== Endo-beta-1,4-mannanase (APZ42_024676) in Daphnia magna ==

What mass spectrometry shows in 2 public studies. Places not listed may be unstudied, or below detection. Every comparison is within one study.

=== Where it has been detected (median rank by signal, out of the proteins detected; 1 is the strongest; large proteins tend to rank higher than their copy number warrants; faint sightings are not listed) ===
* gut — #640 of 5000 (1 study)
* whole organism — #870 of 2300 (1 study)
* whole body — #1200 of 4400 (1 study)